Uncharacterized protein (CELE_R13H4.2), Caenorhabditis elegans

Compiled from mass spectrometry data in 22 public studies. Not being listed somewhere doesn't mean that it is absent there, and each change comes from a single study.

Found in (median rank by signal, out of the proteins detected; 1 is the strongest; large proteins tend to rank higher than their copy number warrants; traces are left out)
- whole body | #710 of 5100 (4 studies, 490 to 1300)
- whole organism | #1100 of 4100 (6 studies, 540 to 1900)
- whole animal | #1300 of 4700 (4 studies, 680 to 1500)
- whole worm | #820 of 1400 (1 study)
- dauer larva | #1300 of 3100 (1 study)
- adult worm | #1100 of 2100 (1 study)
- L4 larva | #1100 of 1700 (1 study)
- young adult | #2100 of 5200 (2 studies, 1500 to 2700)

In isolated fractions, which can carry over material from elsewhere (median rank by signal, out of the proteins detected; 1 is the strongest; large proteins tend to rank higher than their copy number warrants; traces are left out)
- whole animal, insoluble fraction | #960 of 3900 (1 study)

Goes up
- adult day 10 vs adult day 1, in single whole adult Caenorhabditis elegans worms: 2.9-fold (n=10)
- adult day 5 vs adult day 1, in single whole adult Caenorhabditis elegans worms: 3.1-fold (n=11)
- mobility class C vs mobility class B, in single whole aged Caenorhabditis elegans worms: 1.6-fold (n=10)
- UV-B (60 mJ/cm2, 6 h) vs mock treatment, in whole L1 larvae of Caenorhabditis elegans (wild type N2): 1.8-fold (n=5)
- UV-B (60 mJ/cm2, 6 h) vs mock treatment, in whole L1 larvae of Caenorhabditis elegans lin-52(n771) mutants: 1.8-fold (n=5)
- day 6 vs day 0, wild type, in insoluble protein aggregates from Caenorhabditis elegans: 4.5-fold (n=3)
- daf-2(e1370) vs wild type, both at day 15 of adulthood, in whole adult C. elegans worms: 2.1-fold (n=4)
- adult day 12 vs adult day 2, both control RNAi, in whole adult Caenorhabditis elegans worms fed E. coli HT115: 1.9-fold (n=5)

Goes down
- L3 larvae (exiting dauer) vs dauer larvae, in whole daf-2(e1370) mutant Caenorhabditis elegans larvae: quantified only in dauer (n=3)
- vhl-1(ok161) mutant vs wild type, in young adult Caenorhabditis elegans worms: 2.1-fold (n=3)